ZNF263 Zinc finger protein 263, Homo sapiens

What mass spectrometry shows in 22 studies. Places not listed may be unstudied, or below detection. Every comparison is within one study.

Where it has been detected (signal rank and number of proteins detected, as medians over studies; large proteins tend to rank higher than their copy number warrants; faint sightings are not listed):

D283 Med cells	#3600 of 9600 (1 study)
1321N1 cells	#5700 of 11000 (1 study)
SEM cells	#5500 of 8100 (1 study)
HEK293 cells	#5500 of 8100 (1 study)
Huh7 cells	#6900 of 11000 (1 study)

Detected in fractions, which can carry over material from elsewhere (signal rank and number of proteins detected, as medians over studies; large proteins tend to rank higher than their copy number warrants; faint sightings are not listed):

Man-13 embryonic stem cells, culture medium	#460 of 2300 (1 study)

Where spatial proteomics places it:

nucleus, including nucleolus	HCC827 cells
nucleus, including speckles	MCF7 cells, NCI-H322 cells
nucleus	NCI-H1975 cells

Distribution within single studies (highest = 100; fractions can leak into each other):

HCC1569 cells 100, LCC2 cells 94, MCF7 cells 92, BT-549 cells 89, down to HCC1937 cells 45

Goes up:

human HCT116 cells with auxin-inducible degron-tagged UPF1; auxin-induced UPF1 depletion (24 h) vs DMSO: 1.8× (n=4)
human HEK293T cells; MLN4924 vs DMSO in complete medium: 1.8× (n=4)
human HEK293T cells; MG132 vs DMSO in cysteine-free medium: 1.8× (n=4)
human HEK293T cells; MLN4924 vs DMSO in cysteine-free medium: 1.7× (n=4)
human HMC3 microglial cells; Torin2 (24 h) vs DMSO: 1.6× (n=3)
human HT-1080 fibrosarcoma cells; elesclomol with CuCl2 vs vehicle (DMSO): 1.3× (n=3)
human KGN granulosa tumor cells; PUM2 siRNA vs non-targeting siRNA: 1.7× (n=3)
human NCI-H1944 lung adenocarcinoma cells; IFN-γ (48 h) vs no IFN-γ, both with PTP4A1 siRNA: 1.3× (n=3)

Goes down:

proliferative early-passage human IMR90 lung fibroblasts; Inflachromene (5 days) vs untreated: 2.1× (n=3)

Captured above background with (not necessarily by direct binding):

anti-FLAG pull-downs from human HEK293T cells; FLAG-SCRIB pull-down vs control pull-down: quantified only in SCRIB bait (n=9)
immunoprecipitates from human U2OS cells; anti-SUMO2/3 IP vs control IgG IP, in wild-type cells: quantified only in WT SUMO2/3 IP (n=3)
immunoprecipitates from human U2OS cells; anti-SUMO2/3 IP vs control IgG IP, in SENP3 knockout cells: quantified only in KO SUMO2/3 IP (n=3)

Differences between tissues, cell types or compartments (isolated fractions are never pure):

Homo sapiens CD4+ T cells; nucleus vs cytosol, resting cells: 57× higher (n=3)

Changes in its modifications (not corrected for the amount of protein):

S153 phosphorylation (O14978): human BL-2 Burkitt lymphoma cells; 30 min anti-IgM stimulation vs unstimulated, both with DMSO solvent: 1.4× lower (n=2)
S153 phosphorylation (O14978): human DLD-1 cells; 10% serum (10 min) vs untreated: 72× higher (n=4)
S153 phosphorylation (O14978): human ML-1 cells; 10% serum (10 min) vs untreated: 59× higher (n=4)
S178 phosphorylation (O14978): human PANC-1 pancreatic carcinoma cells; vvDD-IL2 vaccinia virus infection vs mock: 1.4× lower (n=4)
S178 phosphorylation (O14978): human RPE-1 retinal pigment epithelial cells; DYRK1A(WT)-SFB overexpression vs parental: 1.4× lower (n=4)
S178 phosphorylation (O14978): human pluripotent stem cells differentiating into cerebral organoids; 8 days vs 0 min of differentiation: 1.4× lower (n=4)
S331 phosphorylation (O14978): human HaCaT cells; 10% serum (10 min) vs untreated: 3.6× higher (n=4)